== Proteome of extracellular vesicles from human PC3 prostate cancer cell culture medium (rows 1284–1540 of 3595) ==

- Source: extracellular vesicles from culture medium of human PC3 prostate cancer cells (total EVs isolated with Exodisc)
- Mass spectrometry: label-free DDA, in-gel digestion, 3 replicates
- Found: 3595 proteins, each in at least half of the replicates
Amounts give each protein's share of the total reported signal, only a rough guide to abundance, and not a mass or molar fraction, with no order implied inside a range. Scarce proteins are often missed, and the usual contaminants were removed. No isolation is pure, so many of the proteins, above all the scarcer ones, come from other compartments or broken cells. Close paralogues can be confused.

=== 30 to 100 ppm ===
gene	protein	known_location
AACS	Acetoacetyl-CoA synthetase	cytoplasm and cytosol
AASDHPPT	L-aminoadipate-semialdehyde dehydrogenase-phosphopantetheinyl transferase	cytoplasm and cytosol
ABHD10	Palmitoyl-protein thioesterase ABHD10, mitochondrial	mitochondrion
ACAD9	Complex I assembly factor ACAD9, mitochondrial	mitochondrion
ACSS2	Acetyl-coenzyme A synthetase, cytoplasmic	cytoplasm and cytosol
ACTR1B	Beta-centractin	cytoplasm and cytoskeleton
ADAMTS1	A disintegrin and metalloproteinase with thrombospondin motifs 1	secreted and extracellular space
AGPS	Alkyldihydroxyacetonephosphate synthase, peroxisomal	peroxisome
AHCYL1	S-adenosylhomocysteine hydrolase-like protein 1	endoplasmic reticulum and cytoplasm
AIMP2	Aminoacyl tRNA synthase complex-interacting multifunctional protein 2	cytoplasm and cytosol
AK1	Adenylate kinase isoenzyme 1	cytoplasm
AK3	GTP:AMP phosphotransferase AK3, mitochondrial	mitochondrion
AKAP9	A-kinase anchor protein 9	Golgi and cytoplasm
ALCAM	CD166 antigen	cell membrane and cell projection
ALDH3A2	Aldehyde dehydrogenase family 3 member A2	microsome membrane and endoplasmic reticulum
ALDH4A1	Delta-1-pyrroline-5-carboxylate dehydrogenase, mitochondrial	mitochondrion
ANP32A	Acidic leucine-rich nuclear phosphoprotein 32 family member A	nucleus and cytoplasm
AP1M1	AP-1 complex subunit mu-1	Golgi and cytoplasmic vesicle
AP2S1	AP-2 complex subunit sigma	cell membrane and membrane
API5	Apoptosis inhibitor 5	nucleus and cytoplasm
APPL1	DCC-interacting protein 13-alpha	early endosome membrane and nucleus
AR	Androgen receptor	nucleus and cytoplasm
ARAP1	Arf-GAP with Rho-GAP domain, ANK repeat and PH domain-containing protein 1	cytoplasm and Golgi
ARF5	ADP-ribosylation factor 5	Golgi and cytoplasm
ARFGEF2	Brefeldin A-inhibited guanine nucleotide-exchange protein 2	cytoplasm and membrane
ARMC1	Armadillo repeat-containing protein 1	cytoplasm and mitochondrion
ASAH1	Acid ceramidase	lysosome and secreted
ASS1	Argininosuccinate synthase	cytoplasm and cytosol
ATP6V1D	V-type proton ATPase subunit D	membrane and cytoplasmic vesicle
ATP9A	Probable phospholipid-transporting ATPase IIA	early endosome membrane and recycling endosome membrane
B4GALT1	Beta-1,4-galactosyltransferase 1	Golgi and cell membrane
BRIX1	Ribosome biogenesis protein BRX1 homolog	nucleus and nucleolus
C1QBP	Complement component 1 Q subcomponent-binding protein, mitochondrial	mitochondrion and nucleus
C1R	Complement C1r subcomponent	secreted and cell surface
CAB39	Calcium-binding protein 39	cytoplasm
CAPG	Macrophage-capping protein	nucleus and cytoplasm
CAPN7	Calpain-7	nucleus
CAPRIN1	Caprin-1	cytoplasm and cytoplasmic ribonucleoprotein granule
CBR3	Carbonyl reductase [NADPH] 3	cytoplasm
CD44	CD44 antigen	cell membrane and cell projection
CD55	Complement decay-accelerating factor	cell membrane and secreted
CD59	CD59 glycoprotein	cell membrane and secreted
CDK5	Cyclin-dependent kinase 5	cytoplasm and nucleus
CEBPZ	CCAAT/enhancer-binding protein zeta	nucleus
CERT1	Ceramide transfer protein	cytoplasm and Golgi
CHD4	Chromodomain-helicase-DNA-binding protein 4	nucleus and cytoplasm
CHMP2A	Charged multivesicular body protein 2a	late endosome membrane and nucleus
CHORDC1	Cysteine and histidine-rich domain-containing protein 1	
CLPB	Mitochondrial disaggregase	mitochondrion
COG1	Conserved oligomeric Golgi complex subunit 1	Golgi
COPS5	COP9 signalosome complex subunit 5	cytoplasm and cytosol
COPZ1	Coatomer subunit zeta-1	cytoplasm and Golgi
CRYBG3	Very large A-kinase anchor protein	
CTBP2	C-terminal-binding protein 2	nucleus and synapse
CYB5R1	NADH-cytochrome b5 reductase 1	membrane
CYFIP1	Cytoplasmic FMR1-interacting protein 1	cytoplasm and perinuclear region
DDX24	ATP-dependent RNA helicase DDX24	cytoplasm and nucleus
DDX27	Probable ATP-dependent RNA helicase DDX27	nucleus and nucleolus
DDX42	ATP-dependent RNA helicase DDX42	cytoplasm and nucleus
DHX30	ATP-dependent RNA helicase DHX30	cytoplasm and mitochondrion
DIAPH1	Protein diaphanous homolog 1	cell membrane and cell projection
DIP2B	Disco-interacting protein 2 homolog B	cell projection and dendrite
DNAAF5	Dynein axonemal assembly factor 5	cytoplasm and dynein axonemal particle
DNM1L	Dynamin-1-like protein	cytoplasm and cytosol
DYNC1I2	Cytoplasmic dynein 1 intermediate chain 2	cytoplasm and cytoskeleton
DYNC1LI2	Cytoplasmic dynein 1 light intermediate chain 2	cytoplasm and cytoskeleton
DYSF	Dysferlin	cell membrane and sarcolemma
EDC4	Enhancer of mRNA-decapping protein 4	cytoplasm and p-body
EEF1B2	Elongation factor 1-beta	
EIF2B2	Translation initiation factor eIF2B subunit beta	cytoplasm and cytosol
EIF3F	Eukaryotic translation initiation factor 3 subunit F	cytoplasm
EIF3G	Eukaryotic translation initiation factor 3 subunit G	cytoplasm and nucleus
EIF4E	Eukaryotic translation initiation factor 4E	cytoplasm and p-body
EIF4H	Eukaryotic translation initiation factor 4H	cytoplasm and perinuclear region
ELOB	Elongin-B	nucleus
ELP1	Elongator complex protein 1	cytoplasm and nucleus
ERMP1	Endoplasmic reticulum metallopeptidase 1	endoplasmic reticulum
EXOC4	Exocyst complex component 4	midbody and midbody ring
FARP1	FERM, ARHGEF and pleckstrin domain-containing protein 1	cell membrane and synapse
FBXL18	F-box/LRR-repeat protein 18	
FOXK1	Forkhead box protein K1	nucleus and cytoplasm
FUS	RNA-binding protein FUS	nucleus
GCC1	GRIP and coiled-coil domain-containing protein 1	cytoplasm and Golgi
GDF15	Growth/differentiation factor 15	secreted
GEMIN5	Gem-associated protein 5	nucleus and nucleoplasm
GFM1	Elongation factor G, mitochondrial	mitochondrion
GK	Glycerol kinase	mitochondrion and nucleus
GMFB	Glia maturation factor beta	
GOLM2	Protein GOLM2	membrane
GRPEL1	GrpE protein homolog 1, mitochondrial	mitochondrion
GSN	Gelsolin	cytoplasm and cytoskeleton
GSTK1	Glutathione S-transferase kappa 1	peroxisome
GTF3C3	General transcription factor 3C polypeptide 3	nucleus
H2AZ1	Histone H2A.Z	nucleus and chromosome
H6PD	GDH/6PGL endoplasmic bifunctional protein	endoplasmic reticulum
HACD3	Very-long-chain (3R)-3-hydroxyacyl-CoA dehydratase 3	endoplasmic reticulum
HACL1	2-hydroxyacyl-CoA lyase 1	peroxisome
HECTD3	E3 ubiquitin-protein ligase HECTD3	cytoplasm and perinuclear region
HIF1AN	Hypoxia-inducible factor 1-alpha inhibitor	nucleus and cytoplasm
HLA-B	HLA class I histocompatibility antigen, B alpha chain	cell membrane and endoplasmic reticulum
HMGB3	High mobility group protein B3	nucleus and chromosome
HNRNPDL	Heterogeneous nuclear ribonucleoprotein D-like	nucleus and cytoplasm
HOOK3	Protein Hook homolog 3	cytoplasm and cytoskeleton
ICAM1	Intercellular adhesion molecule 1	membrane
INTS1	Integrator complex subunit 1	nucleus
ISOC1	Isochorismatase domain-containing protein 1	
IST1	IST1 homolog	cytoplasmic vesicle and cytoplasm
KDM1A	Lysine-specific histone demethylase 1A	nucleus and chromosome
KHSRP	Far upstream element-binding protein 2	nucleus and cytoplasm
KLKB1	Plasma kallikrein	secreted
L3HYPDH	Trans-3-hydroxy-L-proline dehydratase	
LAMP2	Lysosome-associated membrane glycoprotein 2	lysosome and endosome membrane
LARP1	La-related protein 1	cytoplasm and cytoplasmic granule
LASP1	LIM and SH3 domain protein 1	cytoplasm and cell cortex
LCLAT1	Lysocardiolipin acyltransferase 1	endoplasmic reticulum
LMNB2	Lamin-B2	nucleus
LRP6	Low-density lipoprotein receptor-related protein 6	cell membrane and endoplasmic reticulum
MAN1B1	Endoplasmic reticulum mannosyl-oligosaccharide 1,2-alpha-mannosidase	endoplasmic reticulum
MANBA	Beta-mannosidase	lysosome
MAPK14	Mitogen-activated protein kinase 14	cytoplasm and nucleus
MAPK3	Mitogen-activated protein kinase 3	cytoplasm and nucleus
MARS2	Methionine--tRNA ligase, mitochondrial	mitochondrion
MATR3	Matrin-3	nucleus
MBLAC2	Acyl-coenzyme A thioesterase MBLAC2	endoplasmic reticulum and cell membrane
MBOAT7	Membrane-bound acylglycerophosphatidylinositol O-acyltransferase MBOAT7	endoplasmic reticulum
MCM6	DNA replication licensing factor MCM6	nucleus and chromosome
MEMO1	Protein MEMO1	
MRPL37	Large ribosomal subunit protein mL37	mitochondrion
MRPL58	Large ribosomal subunit protein mL62	mitochondrion
MRPS18B	Small ribosomal subunit protein mS40	mitochondrion
MRPS7	Small ribosomal subunit protein uS7m	mitochondrion
MTAP	S-methyl-5'-thioadenosine phosphorylase	cytoplasm and nucleus
MTDH	Protein LYRIC	endoplasmic reticulum and nucleus
MYADM	Myeloid-associated differentiation marker	membrane
MYO1E	Unconventional myosin-Ie	cytoplasm and cytoskeleton
NAGK	N-acetyl-D-glucosamine kinase	
NAP1L4	Nucleosome assembly protein 1-like 4	nucleus and cytoplasm
NAPRT	Nicotinate phosphoribosyltransferase	cytoplasm and cytosol
NAT10	RNA cytidine acetyltransferase	nucleus and nucleolus
NAXE	NAD(P)H-hydrate epimerase	mitochondrion and secreted
NBAS	NBAS subunit of NRZ tethering complex	cytoplasm and endoplasmic reticulum
NCAPH	Condensin complex subunit 2	nucleus and cytoplasm
NCKAP1	Nck-associated protein 1	cell membrane and cell projection
NDC1	Nucleoporin NDC1	nucleus and nuclear pore complex
NDUFS3	NADH dehydrogenase [ubiquinone] iron-sulfur protein 3, mitochondrial	mitochondrion
NFKB2	Nuclear factor NF-kappa-B p100 subunit	nucleus and cytoplasm
NFS1	Cysteine desulfurase	mitochondrion and cytoplasm
NIPSNAP1	Protein NipSnap homolog 1	mitochondrion
NIPSNAP2	Protein NipSnap homolog 2	mitochondrion
NLRX1	NLR family member X1	mitochondrion
NRDC	Nardilysin	mitochondrion and cell projection
NUDT16	U8 snoRNA-decapping enzyme	nucleus and nucleoplasm
NUP133	Nuclear pore complex protein Nup133	nucleus and nuclear pore complex
NUP160	Nuclear pore complex protein Nup160	nucleus and nuclear pore complex
OCIAD2	OCIA domain-containing protein 2	endosome and mitochondrion
PBDC1	Protein PBDC1	
PCK2	Phosphoenolpyruvate carboxykinase [GTP], mitochondrial	mitochondrion
PDE12	2',5'-phosphodiesterase 12	mitochondrion
PLD3	5'-3' exonuclease PLD3	endoplasmic reticulum and lysosome
PLXDC2	Plexin domain-containing protein 2	membrane
PNPO	Pyridoxine-5'-phosphate oxidase	
POFUT1	GDP-fucose protein O-fucosyltransferase 1	endoplasmic reticulum
POLR2A	DNA-directed RNA polymerase II subunit RPB1	nucleus and cytoplasm
POLR2B	DNA-directed RNA polymerase II subunit RPB2	nucleus
PPFIBP2	Liprin-beta-2	
PPP2R5D	Serine/threonine-protein phosphatase 2A 56 kDa regulatory subunit delta isoform	cytoplasm and nucleus
PPP2R5E	Serine/threonine-protein phosphatase 2A 56 kDa regulatory subunit epsilon isoform	cytoplasm
PPP4R3A	Serine/threonine-protein phosphatase 4 regulatory subunit 3A	cytoplasm and cytoskeleton
PRPF40A	Pre-mRNA-processing factor 40 homolog A	nucleus
PRPSAP1	Phosphoribosyl pyrophosphate synthase-associated protein 1	
PRUNE2	Protein prune homolog 2	cytoplasm
PSME4	Proteasome activator complex subunit 4	cytoplasm and cytosol
PSPH	Phosphoserine phosphatase	cytoplasm and cytosol
PTER	N-acetyltaurine hydrolase	cytoplasm and cytosol
PTPA	Serine/threonine-protein phosphatase 2A activator	cytoplasm and nucleus
PTPN23	Tyrosine-protein phosphatase non-receptor type 23	nucleus and cytoplasm
RAB8A	Ras-related protein Rab-8A	cell membrane and Golgi
RABGAP1	Rab GTPase-activating protein 1	cytoplasm and cytosol
RAP1GDS1	Rap1 GTPase-GDP dissociation stimulator 1	cytoplasm and cytosol
RBM14	RNA-binding protein 14	nucleus and nucleolus
RBM39	RNA-binding protein 39	nucleus
RFC5	Replication factor C subunit 5	nucleus
RMDN1	Regulator of microtubule dynamics protein 1	cytoplasm and cytoskeleton
RNASE4	Ribonuclease 4	secreted
RO60	RNA-binding protein RO60	cytoplasm
RPL23	Large ribosomal subunit protein uL14	cytoplasm
RPL31	Large ribosomal subunit protein eL31	cytoplasm
RPL36	Large ribosomal subunit protein eL36	cytoplasm and cytosol
RPRD2	Regulation of nuclear pre-mRNA domain-containing protein 2	
RPS17	Small ribosomal subunit protein eS17	cytoplasm and nucleus
RRM1	Ribonucleoside-diphosphate reductase large subunit	cytoplasm
RTF1	RNA polymerase-associated protein RTF1 homolog	nucleus and nucleoplasm
RTRAF	RNA transcription, translation and transport factor protein	nucleus and cytoplasm
SACM1L	Phosphatidylinositol-3-phosphatase SAC1	endoplasmic reticulum and Golgi
SCP2	Sterol carrier protein 2	peroxisome and cytoplasm
SDHB	Succinate dehydrogenase [ubiquinone] iron-sulfur subunit, mitochondrial	mitochondrion
SEC11A	Signal peptidase complex catalytic subunit SEC11A	endoplasmic reticulum
SEC16A	Protein transport protein Sec16A	endoplasmic reticulum and Golgi
SEC22B	Vesicle-trafficking protein SEC22b	endoplasmic reticulum and Golgi
SEC63	Translocation protein SEC63 homolog	endoplasmic reticulum
SERINC5	Serine incorporator 5	cell membrane and cytoplasm
SF3B2	Splicing factor 3B subunit 2	nucleus
SIGMAR1	Sigma non-opioid intracellular receptor 1	nucleus and cytoplasmic vesicle
SKIC2	Superkiller complex protein 2	nucleus and cytoplasm
SLC25A12	Electrogenic aspartate/glutamate antiporter SLC25A12, mitochondrial	mitochondrion
SLC25A13	Electrogenic aspartate/glutamate antiporter SLC25A13, mitochondrial	mitochondrion
SLC25A24	Mitochondrial adenyl nucleotide antiporter SLC25A24	mitochondrion
SLC7A5	Large neutral amino acids transporter small subunit 1	apical cell membrane and cell membrane
SMPDL3B	Acid sphingomyelinase-like phosphodiesterase 3b	secreted and cell membrane
SNRPB	Small nuclear ribonucleoprotein-associated proteins B and B'	cytoplasm and cytosol
SNRPD2	Small nuclear ribonucleoprotein Sm D2	cytoplasm and cytosol
SNX3	Sorting nexin-3	early endosome and cytoplasmic vesicle
SPATA20	Spermatogenesis-associated protein 20	secreted
SPG7	Mitochondrial inner membrane m-AAA protease component paraplegin	mitochondrion
SPR	Sepiapterin reductase	cytoplasm
SRP54	Signal recognition particle subunit SRP54	nucleus and cytoplasm
SRPRA	Signal recognition particle receptor subunit alpha	endoplasmic reticulum
ST3GAL1	CMP-N-acetylneuraminate-beta-galactosamide-alpha-2,3-sialyltransferase 1	Golgi and secreted
STIM1	Stromal interaction molecule 1	cell membrane and endoplasmic reticulum
SUPT5H	Transcription elongation factor SPT5	nucleus
SYPL1	Synaptophysin-like protein 1	cytoplasmic vesicle membrane and melanosome
TACO1	Translational activator of cytochrome c oxidase 1	mitochondrion
TARDBP	TAR DNA-binding protein 43	nucleus and cytoplasm
TATDN1	Deoxyribonuclease TATDN1	nucleus
TCERG1	Transcription elongation regulator 1	nucleus
TFAM	Transcription factor A, mitochondrial	mitochondrion
TFB2M	Dimethyladenosine transferase 2, mitochondrial	mitochondrion
TMEM205	Transmembrane protein 205	membrane
TMEM245	Transmembrane protein 245	membrane
TMEM65	Transmembrane protein 65	cell membrane and mitochondrion
TMX2	Thioredoxin-related transmembrane protein 2	endoplasmic reticulum and mitochondrion
TOMM70	Mitochondrial import receptor subunit TOM70	mitochondrion
TOP2A	DNA topoisomerase 2-alpha	cytoplasm and nucleus
TOR1AIP2	Torsin-1A-interacting protein 2	endoplasmic reticulum and nucleus
TPP1	Tripeptidyl-peptidase 1	lysosome and melanosome
TPP2	Tripeptidyl-peptidase 2	cytoplasm and nucleus
TPT1	Translationally-controlled tumor protein	cytoplasm
TRMT1	tRNA (guanine(26)-N(2))-dimethyltransferase	mitochondrion and nucleus
TRMT10C	tRNA methyltransferase 10 homolog C	mitochondrion
TSPAN15	Tetraspanin-15	cell membrane and late endosome membrane
TTC21B	Tetratricopeptide repeat protein 21B	cytoplasm and cytoskeleton
TXLNA	Alpha-taxilin	
TXN	Thioredoxin	nucleus and cytoplasm
UBE2K	Ubiquitin-conjugating enzyme E2 K	cytoplasm
UBR2	E3 ubiquitin-protein ligase UBR2	nucleus and chromosome
UNC45A	Protein unc-45 homolog A	cytoplasm and perinuclear region
USP28	Ubiquitin carboxyl-terminal hydrolase 28	nucleus and nucleoplasm
USP7	Ubiquitin carboxyl-terminal hydrolase 7	nucleus and cytoplasm
VAPA	Vesicle-associated membrane protein-associated protein A	endoplasmic reticulum and cell membrane
VPS13C	Intermembrane lipid transfer protein VPS13C	mitochondrion and lipid droplet
VPS39	Vam6/Vps39-like protein	cytoplasm and lysosome
VPS4A	Vacuolar protein sorting-associated protein 4A	late endosome membrane and midbody
VPS4B	Vacuolar protein sorting-associated protein 4B	late endosome membrane
WARS1	Tryptophan--tRNA ligase, cytoplasmic	cytoplasm
WDR3	WD repeat-containing protein 3	nucleus and nucleolus
XPO7	Exportin-7	cytoplasm and nucleus
ZFR	Zinc finger RNA-binding protein	nucleus and cytoplasm